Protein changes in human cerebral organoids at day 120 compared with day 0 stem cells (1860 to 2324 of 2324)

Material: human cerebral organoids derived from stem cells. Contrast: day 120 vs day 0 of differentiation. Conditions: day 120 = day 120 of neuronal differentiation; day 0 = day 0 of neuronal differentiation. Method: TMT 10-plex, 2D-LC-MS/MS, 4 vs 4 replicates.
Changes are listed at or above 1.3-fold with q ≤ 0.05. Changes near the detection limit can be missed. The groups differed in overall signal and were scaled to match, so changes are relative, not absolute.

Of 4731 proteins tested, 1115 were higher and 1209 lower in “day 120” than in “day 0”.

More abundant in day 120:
gene	description	fold change
IRGQ	Immunity-related GTPase family Q protein	1.5×
TMEM68	DGAT1/2-independent enzyme synthesizing storage lipids	1.5×
TMED4	Transmembrane emp24 domain-containing protein 4	1.4×
PSME1	Proteasome activator complex subunit 1	1.4×
GAPDH	Glyceraldehyde-3-phosphate dehydrogenase	1.4×
VPS53	Vacuolar protein sorting-associated protein 53 homolog	1.4×
COPS4	COP9 signalosome complex subunit 4	1.4×
CDC42BPB	Serine/threonine-protein kinase MRCK beta	1.4×
LZTFL1	Leucine zipper transcription factor-like protein 1	1.4×
NCK2	Cytoplasmic protein NCK2	1.4×
SCAMP1	Secretory carrier-associated membrane protein 1	1.4×
CDC42	Cell division control protein 42 homolog	1.4×
SDCBP	Syntenin-1	1.4×
TM7SF2	Delta(14)-sterol reductase TM7SF2	1.4×
YKT6	Synaptobrevin homolog YKT6	1.4×
LIN7A	Protein lin-7 homolog A	1.4×
PLXNA1	Plexin-A1	1.4×
CUL3	Cullin-3	1.4×
VPS51	Vacuolar protein sorting-associated protein 51 homolog	1.4×
TMEM106B	Transmembrane protein 106B	1.4×
TPT1	Translationally-controlled tumor protein	1.4×
EXOC8	Exocyst complex component 8	1.4×
INPP5K	Inositol polyphosphate 5-phosphatase K	1.4×
KLC4	Kinesin light chain 4	1.4×
YES1	Tyrosine-protein kinase Yes	1.4×
ALCAM	CD166 antigen	1.4×
IRF2BPL	Probable E3 ubiquitin-protein ligase IRF2BPL	1.4×
CCT5	T-complex protein 1 subunit epsilon	1.4×
CAPZA2	F-actin-capping protein subunit alpha-2	1.4×
KDSR	3-ketodihydrosphingosine reductase	1.4×
DDHD2	Triacylglycerol hydrolase DDHD2	1.4×
TXNRD1	Thioredoxin reductase 1, cytoplasmic	1.4×
CCDC93	Coiled-coil domain-containing protein 93	1.4×
ARIH1	E3 ubiquitin-protein ligase ARIH1	1.4×
FUT8	Alpha-(1,6)-fucosyltransferase	1.4×
DYRK1A	Dual specificity tyrosine-phosphorylation-regulated kinase 1A	1.4×
MBLAC2	Acyl-coenzyme A thioesterase MBLAC2	1.4×
CNTN2	Contactin-2	1.4×
DDR1	Epithelial discoidin domain-containing receptor 1	1.4×
MOB3A	MOB kinase activator 3A	1.4×
MYEF2	Myelin expression factor 2	1.4×
RAB5C	Ras-related protein Rab-5C	1.4×
TBC1D17	TBC1 domain family member 17	1.4×
APMAP	Adipocyte plasma membrane-associated protein	1.4×
CYB5R1	NADH-cytochrome b5 reductase 1	1.4×
VCPIP1	Deubiquitinating protein VCPIP1	1.4×
ADH5	Alcohol dehydrogenase class-3	1.4×
UBXN6	UBX domain-containing protein 6	1.4×
VPS36	Vacuolar protein-sorting-associated protein 36	1.4×
PSMA7	Proteasome subunit alpha type-7	1.4×
STRN3	Striatin-3	1.4×
MTFR1L	Mitochondrial fission regulator 1-like	1.4×
HARS1	Histidine--tRNA ligase, cytoplasmic	1.4×
PTPA	Serine/threonine-protein phosphatase 2A activator	1.4×
RALA	Ras-related protein Ral-A	1.4×
GBA1	Lysosomal acid glucosylceramidase	1.4×
CYFIP1	Cytoplasmic FMR1-interacting protein 1	1.4×
ZC2HC1A	Zinc finger C2HC domain-containing protein 1A	1.4×
ARPC3	Actin-related protein 2/3 complex subunit 3	1.4×
HSPA4	Heat shock 70 kDa protein 4	1.4×
CRKL	Crk-like protein	1.4×
PIGM	GPI alpha-1,4-mannosyltransferase I, catalytic subunit	1.4×
GRHPR	Glyoxylate reductase/hydroxypyruvate reductase	1.4×
AP2A2	AP-2 complex subunit alpha-2	1.4×
LDB1	LIM domain-binding protein 1	1.4×
PLXNB1	Plexin-B1	1.4×
THOP1	Thimet oligopeptidase	1.4×
SNAPIN	SNARE-associated protein Snapin	1.4×
PAK2	Serine/threonine-protein kinase PAK 2	1.4×
DCPS	m7GpppX diphosphatase	1.4×
DPP3	Dipeptidyl peptidase 3	1.4×
MACF1	Microtubule-actin cross-linking factor 1, isoforms 1/2/3/4/5	1.4×
EXOC2	Exocyst complex component 2	1.4×
PSMA2	Proteasome subunit alpha type-2	1.4×
LYPLAL1	Lysophospholipase-like protein 1	1.4×
CTH	Cystathionine gamma-lyase	1.4×
LRP1	Prolow-density lipoprotein receptor-related protein 1	1.4×
CCDC88A	Girdin	1.4×
CDK16	Cyclin-dependent kinase 16	1.4×
MAN2B1	Lysosomal alpha-mannosidase	1.4×
DR1	Protein Dr1	1.4×
PRPSAP2	Phosphoribosyl pyrophosphate synthase-associated protein 2	1.4×
CRELD1	Protein disulfide isomerase CRELD1	1.4×
REEP2	Receptor expression-enhancing protein 2	1.4×
XPO7	Exportin-7	1.4×
CSK	Tyrosine-protein kinase CSK	1.4×
COG7	Conserved oligomeric Golgi complex subunit 7	1.4×
POMGNT2	Protein O-linked-mannose beta-1,4-N-acetylglucosaminyltransferase 2	1.4×
ATP6V0D1	V-type proton ATPase subunit d 1	1.4×
MAP1S	Microtubule-associated protein 1S	1.4×
DUSP3	Dual specificity protein phosphatase 3	1.4×
ALDH2	Aldehyde dehydrogenase, mitochondrial	1.4×
TRAF6	TNF receptor-associated factor 6	1.4×
ROCK2	Rho-associated protein kinase 2	1.4×
AFAP1	Actin filament-associated protein 1	1.4×
BCS1L	Mitochondrial chaperone BCS1	1.4×
TMEM87A	Transmembrane protein 87A	1.4×
SPAG9	C-Jun-amino-terminal kinase-interacting protein 4	1.4×
MED17	Mediator of RNA polymerase II transcription subunit 17	1.4×
PLXNB2	Plexin-B2	1.4×
VPS18	Vacuolar protein sorting-associated protein 18 homolog	1.4×
VPS26C	Vacuolar protein sorting-associated protein 26C	1.4×
SPTBN1	Spectrin beta chain, non-erythrocytic 1	1.4×
RMDN3	Regulator of microtubule dynamics protein 3	1.4×
CRACD	Capping protein-inhibiting regulator of actin dynamics	1.4×
GSR	Glutathione reductase, mitochondrial	1.4×
SUMO2/SUMO4	Small ubiquitin-related modifier 2	1.4×
GLO1	Lactoylglutathione lyase	1.4×
PPIA	Peptidyl-prolyl cis-trans isomerase A	1.4×
KIF1B	Kinesin-like protein KIF1B	1.4×
PTK2	Focal adhesion kinase 1	1.4×
DCK	Deoxycytidine kinase	1.4×
TTC5	Tetratricopeptide repeat protein 5	1.4×
CLTA	Clathrin light chain A	1.4×
PRPSAP1	Phosphoribosyl pyrophosphate synthase-associated protein 1	1.4×
GNB2	Guanine nucleotide-binding protein G(I)/G(S)/G(T) subunit beta-2	1.4×
USP5	Ubiquitin carboxyl-terminal hydrolase 5	1.4×
GET3	ATPase GET3	1.4×
RIDA	2-iminobutanoate/2-iminopropanoate deaminase	1.4×
ATP6V1A	V-type proton ATPase catalytic subunit A	1.4×
AP1G1	AP-1 complex subunit gamma-1	1.4×
RIC8A	Chaperone Ric-8A	1.4×
SDR39U1	Epimerase family protein SDR39U1	1.4×
NDRG3	Protein NDRG3	1.4×
RALB	Ras-related protein Ral-B	1.4×
TBC1D13	TBC1 domain family member 13	1.4×
PRPH	Peripherin	1.4×
UROD	Uroporphyrinogen decarboxylase	1.4×
SNX3	Sorting nexin-3	1.4×
PPP2R1A	Serine/threonine-protein phosphatase 2A 65 kDa regulatory subunit A alpha isoform	1.4×
ACTC1/ACTG2/ACTA1/…	Actin, alpha cardiac muscle 1	1.4×
BDH2	Dehydrogenase/reductase SDR family member 6	1.4×
KRAS	GTPase KRas	1.4×
ACAA1	3-ketoacyl-CoA thiolase, peroxisomal	1.3×
NAPA	Alpha-soluble NSF attachment protein	1.3×
RAB39B	Ras-related protein Rab-39B	1.3×
VPS45	Vacuolar protein sorting-associated protein 45	1.3×
PBXIP1	Pre-B-cell leukemia transcription factor-interacting protein 1	1.3×
UBA6	Ubiquitin-like modifier-activating enzyme 6	1.3×
ACBD5	Acyl-CoA-binding domain-containing protein 5	1.3×
GOLGA4	Golgin subfamily A member 4	1.3×
ATXN10	Ataxin-10	1.3×
CAPN5	Calpain-5	1.3×
OXSR1	Serine/threonine-protein kinase OSR1	1.3×
CADM1	Cell adhesion molecule 1	1.3×
EIF4A2	Eukaryotic initiation factor 4A-II	1.3×
ACSL1	Long-chain-fatty-acid--CoA ligase 1	1.3×
PSMA5	Proteasome subunit alpha type-5	1.3×
SEC23A	Protein transport protein Sec23A	1.3×
ABHD16A	Phosphatidylserine lipase ABHD16A	1.3×
CZIB	CXXC motif containing zinc binding protein	1.3×
CFAP20	Cilia- and flagella-associated protein 20	1.3×
HSD17B11	Estradiol 17-beta-dehydrogenase 11	1.3×
PSMD1	26S proteasome non-ATPase regulatory subunit 1	1.3×
RHEB	GTP-binding protein Rheb	1.3×
PREPL	Prolyl endopeptidase-like	1.3×
MAGED2	Melanoma-associated antigen D2	1.3×
AGFG1	Arf-GAP domain and FG repeat-containing protein 1	1.3×
RAB1A	Ras-related protein Rab-1A	1.3×
EPN2	Epsin-2	1.3×
PTGR1	Prostaglandin reductase 1	1.3×
MACROD1	ADP-ribose glycohydrolase MACROD1	1.3×
NT5C2	Cytosolic purine 5'-nucleotidase	1.3×
CRK	Adapter molecule crk	1.3×
ARPC5L	Actin-related protein 2/3 complex subunit 5-like protein	1.3×
BLVRA	Biliverdin reductase A	1.3×
TBC1D9B	TBC1 domain family member 9B	1.3×
PDIA5	Protein disulfide-isomerase A5	1.3×
BROX	BRO1 domain-containing protein BROX	1.3×
GYS1	Glycogen [starch] synthase, muscle	1.3×
NUDT11	Diphosphoinositol polyphosphate phosphohydrolase 3-beta	1.3×
PIN1	Peptidyl-prolyl cis-trans isomerase NIMA-interacting 1	1.3×
OTUB1	Ubiquitin thioesterase OTUB1	1.3×
AP1M1	AP-1 complex subunit mu-1	1.3×
FDPS	Farnesyl pyrophosphate synthase	1.3×
PSMA1	Proteasome subunit alpha type-1	1.3×
CLCN5	H(+)/Cl(-) exchange transporter 5	1.3×
CPNE2	Copine-2	1.3×
H1-0	Histone H1.0	1.3×
EEF1B2	Elongation factor 1-beta	1.3×
HSDL2	Hydroxysteroid dehydrogenase-like protein 2	1.3×
CS	Citrate synthase, mitochondrial	1.3×
SNX4	Sorting nexin-4	1.3×
CCT4	T-complex protein 1 subunit delta	1.3×
ATP6V1B2	V-type proton ATPase subunit B, brain isoform	1.3×
CCT3	T-complex protein 1 subunit gamma	1.3×

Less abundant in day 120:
symbol	protein name	fold change
ZNF622	Cytoplasmic 60S subunit biogenesis factor ZNF622	1.5×
CWC22	Pre-mRNA-splicing factor CWC22 homolog	1.5×
LAS1L	Ribosomal biogenesis protein LAS1L	1.5×
OGDH	2-oxoglutarate dehydrogenase complex component E1	1.5×
NUMB	Protein numb homolog	1.5×
HSD17B4	Peroxisomal multifunctional enzyme type 2	1.5×
SRSF10	Serine/arginine-rich splicing factor 10	1.5×
NDUFB4	NADH dehydrogenase [ubiquinone] 1 beta subcomplex subunit 4	1.5×
SAFB	Scaffold attachment factor B1	1.5×
PRPF3	U4/U6 small nuclear ribonucleoprotein Prp3	1.5×
ALDH4A1	Delta-1-pyrroline-5-carboxylate dehydrogenase, mitochondrial	1.5×
INTS4	Integrator complex subunit 4	1.5×
PUM1	Pumilio homolog 1	1.5×
HDLBP	Vigilin	1.5×
COLGALT1	Procollagen galactosyltransferase 1	1.5×
RPS5	Small ribosomal subunit protein uS7	1.5×
RPP30	Ribonuclease P protein subunit p30	1.5×
POLR2B	DNA-directed RNA polymerase II subunit RPB2	1.5×
ZC3H11A	Zinc finger CCCH domain-containing protein 11A	1.5×
SERBP1	SERPINE1 mRNA-binding protein 1	1.5×
XRN1	5'-3' exoribonuclease 1	1.5×
CPSF2	Cleavage and polyadenylation specificity factor subunit 2	1.5×
TSFM	Elongation factor Ts, mitochondrial	1.5×
XRN2	5'-3' exoribonuclease 2	1.5×
PMPCA	Mitochondrial-processing peptidase subunit alpha	1.5×
MTMR10	Myotubularin-related protein 10	1.5×
PRPF4	U4/U6 small nuclear ribonucleoprotein Prp4	1.5×
RAB11FIP1	Rab11 family-interacting protein 1	1.5×
RRP7A	Ribosomal RNA-processing protein 7 homolog A	1.5×
YBX1	Y-box-binding protein 1	1.5×
USP10	Ubiquitin carboxyl-terminal hydrolase 10	1.5×
SMC3	Structural maintenance of chromosomes protein 3	1.5×
ZNF280C	Zinc finger protein 280C	1.5×
LUC7L	Putative RNA-binding protein Luc7-like 1	1.5×
PRDX6	Peroxiredoxin-6	1.4×
GCN1	Stalled ribosome sensor GCN1	1.4×
UQCRFS1/UQCRFS1P1	Cytochrome b-c1 complex subunit Rieske, mitochondrial	1.4×
NCLN	BOS complex subunit NCLN	1.4×
TRMT112	Multifunctional methyltransferase subunit TRM112-like protein	1.4×
ABCF3	ATP-binding cassette sub-family F member 3	1.4×
L2HGDH	L-2-hydroxyglutarate dehydrogenase, mitochondrial	1.4×
NOLC1	Nucleolar and coiled-body phosphoprotein 1	1.4×
HAX1	HCLS1-associated protein X-1	1.4×
FXR1	RNA-binding protein FXR1	1.4×
EHMT2	Histone-lysine N-methyltransferase EHMT2	1.4×
TCF25	Ribosome quality control complex subunit TCF25	1.4×
RDH13	Retinol dehydrogenase 13	1.4×
NSDHL	Sterol-4-alpha-carboxylate 3-dehydrogenase, decarboxylating	1.4×
DHX9	ATP-dependent RNA helicase A	1.4×
FECH	Ferrochelatase, mitochondrial	1.4×
FAM98A	Protein FAM98A	1.4×
UBE4B	Ubiquitin conjugation factor E4 B	1.4×
SUPV3L1	ATP-dependent RNA helicase SUPV3L1, mitochondrial	1.4×
CPD	Carboxypeptidase D	1.4×
GPC4	Glypican-4	1.4×
SMC1A	Structural maintenance of chromosomes protein 1A	1.4×
KIF4A/KIF4B	Chromosome-associated kinesin KIF4A	1.4×
RBM5	RNA-binding protein 5	1.4×
POLR2E	DNA-directed RNA polymerases I, II, and III subunit RPABC1	1.4×
CPSF1	Cleavage and polyadenylation specificity factor subunit 1	1.4×
NDUFV2	NADH dehydrogenase [ubiquinone] flavoprotein 2, mitochondrial	1.4×
OCIAD1	OCIA domain-containing protein 1	1.4×
PLOD1	Procollagen-lysine,2-oxoglutarate 5-dioxygenase 1	1.4×
DCUN1D5	DCN1-like protein 5	1.4×
MFSD10	Major facilitator superfamily domain-containing protein 10	1.4×
QARS1	Glutamine--tRNA ligase	1.4×
ZMYM4	Zinc finger MYM-type protein 4	1.4×
NIPBL	Nipped-B-like protein	1.4×
SLC3A2	Amino acid transporter heavy chain SLC3A2	1.4×
LYRM7	Complex III assembly factor LYRM7	1.4×
NACA	Nascent polypeptide-associated complex subunit alpha	1.4×
UQCC1	Ubiquinol-cytochrome c reductase complex assembly factor 1	1.4×
SCML2	Sex comb on midleg-like protein 2	1.4×
AKAP17A	A-kinase anchor protein 17A	1.4×
TCEA1	Transcription elongation factor A protein 1	1.4×
CWC15	Spliceosome-associated protein CWC15 homolog	1.4×
UQCRC2	Cytochrome b-c1 complex subunit 2, mitochondrial	1.4×
TUFM	Elongation factor Tu, mitochondrial	1.4×
PHF14	PHD finger protein 14	1.4×
RPS17	Small ribosomal subunit protein eS17	1.4×
NUDT9	ADP-ribose pyrophosphatase, mitochondrial	1.4×
HNRNPDL	Heterogeneous nuclear ribonucleoprotein D-like	1.4×
CDC16	Cell division cycle protein 16 homolog	1.4×
CLIC4	Chloride intracellular channel protein 4	1.4×
SENP3	Sentrin-specific protease 3	1.4×
SF3A2	Splicing factor 3A subunit 2	1.4×
PRPF40A	Pre-mRNA-processing factor 40 homolog A	1.4×
TATDN2	3'-5' RNA nuclease TATDN2	1.4×
NCBP2	Nuclear cap-binding protein subunit 2	1.4×
SFPQ	Splicing factor, proline- and glutamine-rich	1.4×
NDUFA9	NADH dehydrogenase [ubiquinone] 1 alpha subcomplex subunit 9, mitochondrial	1.4×
CKMT1A	Creatine kinase U-type, mitochondrial	1.4×
PDCD10	Programmed cell death protein 10	1.4×
ZMYM3	Zinc finger MYM-type protein 3	1.4×
SNRPN/SNRPB	Small nuclear ribonucleoprotein-associated protein N	1.4×
NDUFA5	NADH dehydrogenase [ubiquinone] 1 alpha subcomplex subunit 5	1.4×
HSP90AB1	Heat shock protein HSP 90-beta	1.4×
PISD	Phosphatidylserine decarboxylase proenzyme, mitochondrial	1.4×
RPS2	Small ribosomal subunit protein uS5	1.4×
THOC1	THO complex subunit 1	1.4×
WRN	Bifunctional 3'-5' exonuclease/ATP-dependent helicase WRN	1.4×
LARP4B	La-related protein 4B	1.4×
RSF1	Remodeling and spacing factor 1	1.4×
NEK9	Serine/threonine-protein kinase Nek9	1.4×
THRAP3	Thyroid hormone receptor-associated protein 3	1.4×
TCERG1	Transcription elongation regulator 1	1.4×
SF3A1	Splicing factor 3A subunit 1	1.4×
ELP2	Elongator complex protein 2	1.4×
GOPC	Golgi-associated PDZ and coiled-coil motif-containing protein	1.4×
TOR1AIP1	Torsin-1A-interacting protein 1	1.4×
DKC1	H/ACA ribonucleoprotein complex subunit DKC1	1.4×
SQLE	Squalene monooxygenase	1.4×
LRRC59	Leucine-rich repeat-containing protein 59	1.4×
TFCP2	Alpha-globin transcription factor CP2	1.4×
GTF2F2	General transcription factor IIF subunit 2	1.4×
RSU1	Ras suppressor protein 1	1.4×
CPOX	Oxygen-dependent coproporphyrinogen-III oxidase, mitochondrial	1.4×
PARP1	Poly [ADP-ribose] polymerase 1	1.4×
NDUFB3	NADH dehydrogenase [ubiquinone] 1 beta subcomplex subunit 3	1.4×
ADAM10	Disintegrin and metalloproteinase domain-containing protein 10	1.4×
DIDO1	Death-inducer obliterator 1	1.4×
ADAR	Double-stranded RNA-specific adenosine deaminase	1.4×
ARID1A	AT-rich interactive domain-containing protein 1A	1.4×
RALY	RNA-binding protein Raly	1.4×
MAGT1	Dolichyl-diphosphooligosaccharide--protein glycosyltransferase subunit MAGT1	1.4×
EIF3K	Eukaryotic translation initiation factor 3 subunit K	1.4×
DTYMK	Thymidylate kinase	1.4×
CSRP2	Cysteine and glycine-rich protein 2	1.4×
PLRG1	Pleiotropic regulator 1	1.4×
SRSF9	Serine/arginine-rich splicing factor 9	1.4×
ARL2	ADP-ribosylation factor-like protein 2	1.4×
PSIP1	PC4 and SFRS1-interacting protein	1.4×
CHAMP1	Chromosome alignment-maintaining phosphoprotein 1	1.4×
PHF5A	PHD finger-like domain-containing protein 5A	1.4×
NUP214	Nuclear pore complex protein Nup214	1.4×
RRP8	Ribosomal RNA-processing protein 8	1.4×
RBM15	RNA-binding protein 15	1.4×
CLPTM1	Putative lipid scramblase CLPTM1	1.4×
TM9SF4	Transmembrane 9 superfamily member 4	1.4×
TMOD3	Tropomodulin-3	1.4×
PRDX3	Thioredoxin-dependent peroxide reductase, mitochondrial	1.4×
FLOT2	Flotillin-2	1.4×
RECQL	ATP-dependent DNA helicase Q1	1.4×
GLRX5	Glutaredoxin-related protein 5, mitochondrial	1.4×
PQBP1	Polyglutamine-binding protein 1	1.4×
PCYT1A	Choline-phosphate cytidylyltransferase A	1.4×
PCF11	Pre-mRNA cleavage complex 2 protein Pcf11	1.4×
POLR2I	DNA-directed RNA polymerase II subunit RPB9	1.4×
UHRF2	E3 ubiquitin-protein ligase UHRF2	1.4×
FDXR	NADPH:adrenodoxin oxidoreductase, mitochondrial	1.4×
SYNE1	Nesprin-1	1.4×
MICAL1	[F-actin]-monooxygenase MICAL1	1.4×
ESYT2	Extended synaptotagmin-2	1.4×
UQCRC1	Cytochrome b-c1 complex subunit 1, mitochondrial	1.4×
PDHB	Pyruvate dehydrogenase E1 component subunit beta, mitochondrial	1.4×
MRPL50	Large ribosomal subunit protein mL50	1.4×
NHP2	H/ACA ribonucleoprotein complex subunit 2	1.4×
RAI14	Ankycorbin	1.4×
LIMA1	LIM domain and actin-binding protein 1	1.4×
SEPHS1	Selenide, water dikinase 1	1.4×
AK4	Adenylate kinase 4, mitochondrial	1.4×
GEMIN5	Gem-associated protein 5	1.4×
RPS20	Small ribosomal subunit protein uS10	1.4×
WIZ	Protein Wiz	1.4×
ACADSB	Short/branched chain specific acyl-CoA dehydrogenase, mitochondrial	1.4×
SF3B3	Splicing factor 3B subunit 3	1.4×
MPG	DNA-3-methyladenine glycosylase	1.4×
DPF2	Zinc finger protein ubi-d4	1.4×
SMC5	Structural maintenance of chromosomes protein 5	1.4×
MTA2	Metastasis-associated protein MTA2	1.4×
TMA16	Translation machinery-associated protein 16	1.4×
PABPC4	Polyadenylate-binding protein 4	1.4×
LARS1	Leucine--tRNA ligase, cytoplasmic	1.4×
ARFIP1	Arfaptin-1	1.4×
SRSF7	Serine/arginine-rich splicing factor 7	1.4×
GLRX3	Glutaredoxin-3	1.4×
SF3B5	Splicing factor 3B subunit 5	1.4×
PELO	Protein pelota homolog	1.4×
PYCR2	Pyrroline-5-carboxylate reductase 2	1.4×
ARMC6	Armadillo repeat-containing protein 6	1.4×
SMS	Spermine synthase	1.4×
NDUFB5	NADH dehydrogenase [ubiquinone] 1 beta subcomplex subunit 5, mitochondrial	1.4×
RPN1	Dolichyl-diphosphooligosaccharide--protein glycosyltransferase subunit 1	1.4×
GSTK1	Glutathione S-transferase kappa 1	1.4×
NDUFS3	NADH dehydrogenase [ubiquinone] iron-sulfur protein 3, mitochondrial	1.4×
CBX5	Chromobox protein homolog 5	1.4×
BAZ1B	Tyrosine-protein kinase BAZ1B	1.4×
EMC7	Endoplasmic reticulum membrane protein complex subunit 7	1.4×
MCMBP	Mini-chromosome maintenance complex-binding protein	1.4×
SLTM	SAFB-like transcription modulator	1.4×
HDAC2	Histone deacetylase 2	1.4×
TIA1	Cytotoxic granule associated RNA binding protein TIA1	1.4×
PRPF19	Pre-mRNA-processing factor 19	1.4×
PDXDC1	Pyridoxal-dependent decarboxylase domain-containing protein 1	1.4×
SF3B2	Splicing factor 3B subunit 2	1.4×
ABCF1	ATP-binding cassette sub-family F member 1	1.4×
PRKCI	Protein kinase C iota type	1.4×
EIF4G1	Eukaryotic translation initiation factor 4 gamma 1	1.4×
SAP30	Histone deacetylase complex subunit SAP30	1.4×
SRP9	Signal recognition particle 9 kDa protein	1.4×
BCLAF1	Bcl-2-associated transcription factor 1	1.4×
CTSD	Cathepsin D	1.4×
AUP1	Lipid droplet-regulating VLDL assembly factor AUP1	1.4×
RBM22	Pre-mRNA-splicing factor RBM22	1.4×
POP1	Ribonucleases P/MRP protein subunit POP1	1.4×
NDUFAF4	NADH dehydrogenase [ubiquinone] 1 alpha subcomplex assembly factor 4	1.4×
CHTOP	Chromatin target of PRMT1 protein	1.4×
SUPT16H	FACT complex subunit SPT16	1.3×
CPVL	Probable serine carboxypeptidase CPVL	1.3×
MRPL44	Large ribosomal subunit protein mL44	1.3×
CDK11B/CDK11A	Cyclin-dependent kinase 11B	1.3×
EIF2AK2	Interferon-induced, double-stranded RNA-activated protein kinase	1.3×
LRWD1	Leucine-rich repeat and WD repeat-containing protein 1	1.3×
NONO	Non-POU domain-containing octamer-binding protein	1.3×
UBE2K	Ubiquitin-conjugating enzyme E2 K	1.3×
DNAJA3	DnaJ homolog subfamily A member 3, mitochondrial	1.3×
CNBP	CCHC-type zinc finger nucleic acid binding protein	1.3×
H1-2	Histone H1.2	1.3×
SON	Protein SON	1.3×
SRP14	Signal recognition particle 14 kDa protein	1.3×
RAVER1	Ribonucleoprotein PTB-binding 1	1.3×
CTNNBL1	Beta-catenin-like protein 1	1.3×
CHERP	Calcium homeostasis endoplasmic reticulum protein	1.3×
EIF2A	Eukaryotic translation initiation factor 2A	1.3×
PDS5A	Sister chromatid cohesion protein PDS5 homolog A	1.3×
SMARCD1	SWI/SNF-related matrix-associated actin-dependent regulator of chromatin subfamily D member 1	1.3×
POLR2A	DNA-directed RNA polymerase II subunit RPB1	1.3×
LDHA	L-lactate dehydrogenase A chain	1.3×
COX17	Cytochrome c oxidase copper chaperone	1.3×
PCNP	PEST proteolytic signal-containing nuclear protein	1.3×
DRG1	Developmentally-regulated GTP-binding protein 1	1.3×
GPD2	Glycerol-3-phosphate dehydrogenase, mitochondrial	1.3×
SEC63	Translocation protein SEC63 homolog	1.3×
DHRS4/DHRS4L1	Dehydrogenase/reductase SDR family member 4	1.3×
ATP5IF1	ATPase inhibitor, mitochondrial	1.3×
INTS3	Integrator complex subunit 3	1.3×
CD276	CD276 antigen	1.3×
MAPKAPK5	MAP kinase-activated protein kinase 5	1.3×
TFRC	Transferrin receptor protein 1	1.3×
SRSF1	Serine/arginine-rich splicing factor 1	1.3×
PPP1CC	Serine/threonine-protein phosphatase PP1-gamma catalytic subunit	1.3×
TECR	Very-long-chain enoyl-CoA reductase	1.3×
DDX24	ATP-dependent RNA helicase DDX24	1.3×
RBM45	RNA-binding protein 45	1.3×
DDX50	ATP-dependent RNA helicase DDX50	1.3×
PAPSS1	Bifunctional 3'-phosphoadenosine 5'-phosphosulfate synthase 1	1.3×
PIGK	GPI-anchor transamidase	1.3×
H2AC14/H2AC12/H2AC11/…	Histone H2A type 1-J	1.3×
BOLA2	BolA-like protein 2	1.3×
JUP	Junction plakoglobin	1.3×
TMED3	Transmembrane emp24 domain-containing protein 3	1.3×
SYMPK	Symplekin	1.3×
DDX46	Probable ATP-dependent RNA helicase DDX46	1.3×
SLC25A24	Mitochondrial adenyl nucleotide antiporter SLC25A24	1.3×
POLDIP3	Polymerase delta-interacting protein 3	1.3×
MATR3	Matrin-3	1.3×
PGRMC1	Membrane-associated progesterone receptor component 1	1.3×
SND1	Staphylococcal nuclease domain-containing protein 1	1.3×
MESD	LRP chaperone MESD	1.3×
CARS2	Probable cysteine--tRNA ligase, mitochondrial	1.3×
TRA2B	Transformer-2 protein homolog beta	1.3×
CHD7	Chromodomain-helicase-DNA-binding protein 7	1.3×
GTF3C5	General transcription factor 3C polypeptide 5	1.3×
STX18	Syntaxin-18	1.3×
NOP58	Nucleolar protein 58	1.3×
EIF4A3	Eukaryotic initiation factor 4A-III	1.3×
SNRPA1	U2 small nuclear ribonucleoprotein A'	1.3×
CNN3	Calponin-3	1.3×
MAGED1	Melanoma-associated antigen D1	1.3×
ZNG1B/ZNG1A	Zinc-regulated GTPase metalloprotein activator 1B	1.3×
ZC3H14	Zinc finger CCCH domain-containing protein 14	1.3×
SF3B1	Splicing factor 3B subunit 1	1.3×
STAU1	Double-stranded RNA-binding protein Staufen homolog 1	1.3×
TXLNA	Alpha-taxilin	1.3×
SUCLA2	Succinate--CoA ligase [ADP-forming] subunit beta, mitochondrial	1.3×
HECTD1	E3 ubiquitin-protein ligase HECTD1	1.3×
IARS1	Isoleucine--tRNA ligase, cytoplasmic	1.3×
LYPLA2	Acyl-protein thioesterase 2	1.3×
DIS3	Exosome complex exonuclease RRP44	1.3×